# ZK688.5 Uncharacterized protein ZK688.5 in Caenorhabditis elegans [P34675]

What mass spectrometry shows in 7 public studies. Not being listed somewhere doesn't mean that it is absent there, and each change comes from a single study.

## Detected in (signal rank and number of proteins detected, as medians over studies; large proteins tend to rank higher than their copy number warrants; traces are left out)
young adult: no. 1800 of 5200 (2 studies, 1500 to 2100)
embryo: no. 1300 of 1900 (1 study)
whole body: no. 3100 of 5300 (2 studies, 3000 to 3200)
L4 larva: no. 3400 of 6000 (1 study)

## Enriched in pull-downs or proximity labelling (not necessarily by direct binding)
anti-Lys48-linked polyubiquitin IP vs anti-FLAG control IP — immunoprecipitates from wild-type Caenorhabditis elegans at day 5 of adulthood — quantified only in K48 polyUb IP (n=3)
Sip1 pull-down vs pre-immune serum control, at 37 °C — antiserum co-immunoprecipitations from lysate of mixed-stage Caenorhabditis elegans worms — 5.2x (n=3)
Hsp16.2 pull-down vs pre-immune serum control, at 37 °C — antiserum co-immunoprecipitations from lysate of mixed-stage Caenorhabditis elegans worms — 6.2x (n=3)